## Glutactin (Glt) in Drosophila melanogaster

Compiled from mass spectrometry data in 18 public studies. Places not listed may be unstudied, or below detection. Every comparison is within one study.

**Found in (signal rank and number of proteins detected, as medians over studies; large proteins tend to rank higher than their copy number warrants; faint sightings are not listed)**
male accessory gland	no. 55 of 1500 (1 study)
trachea	no. 50 of 700 (1 study)
female reproductive tract	no. 78 of 1700 (1 study)
testis	no. 170 of 5700 (1 study)
head	no. 360 of 4600 (4 studies, 98 to 550)
whole body	no. 420 of 3100 (3 studies, 390 to 540)
prepupa	no. 890 of 6900 (1 study)
flight muscle	no. 630 of 2200 (1 study)
larva	no. 1100 of 5100 (2 studies, 320 to 2000)
midgut	no. 750 of 1400 (3 studies, 220 to 770)

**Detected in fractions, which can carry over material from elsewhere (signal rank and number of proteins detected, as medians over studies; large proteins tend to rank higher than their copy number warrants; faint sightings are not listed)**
brain, mitochondria	no. 480 of 2000 (1 study)
S2 cells, lipid droplets	no. 850 of 4100 (1 study)

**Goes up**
P. entomophila infection (6 h) vs uninfected, in dissected guts of adult male Drosophila melanogaster: 2.3-fold (n=5)
P. entomophila infection (16 h) vs uninfected, in dissected guts of adult male Drosophila melanogaster: 2.6-fold (n=5)
P. entomophila infection (16 h) vs uninfected, in dissected guts of adult female Drosophila melanogaster: 4-fold (n=5)
salm knockdown vs wild type, in indirect flight muscles of adult Drosophila melanogaster: 2.5-fold (n=2)
0 h RPF vs -4 h RPF, in midguts of w1118 Drosophila melanogaster animals: 1.5-fold (n=4)

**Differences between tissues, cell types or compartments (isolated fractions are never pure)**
jump muscle vs flight muscle, in Drosophila melanogaster: 1.6-fold higher (n=2)